frr – Ribosome-recycling factor in Helicobacter pylori

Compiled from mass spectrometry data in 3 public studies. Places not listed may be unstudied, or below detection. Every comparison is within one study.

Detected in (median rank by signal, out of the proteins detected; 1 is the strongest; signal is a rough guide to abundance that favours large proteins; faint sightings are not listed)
cultured cells | #190 of 1100 (3 studies, 150 to 320)

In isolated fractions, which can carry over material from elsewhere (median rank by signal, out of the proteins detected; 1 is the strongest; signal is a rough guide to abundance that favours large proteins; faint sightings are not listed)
cultured cells, shaving supernatant | #160 of 800 (1 study)

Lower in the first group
trypsin shaving vs no trypsin, 10 min, unfixed cells [shaving supernatant of live Helicobacter pylori strain J99 cells]: 2-fold (n=4)
trypsin shaving vs no trypsin, 20 min, unfixed cells [shaving supernatant of live Helicobacter pylori strain J99 cells]: 2-fold (n=4)
trypsin shaving vs no trypsin, 30 min, unfixed cells [shaving supernatant of live Helicobacter pylori strain J99 cells]: 2-fold (n=4)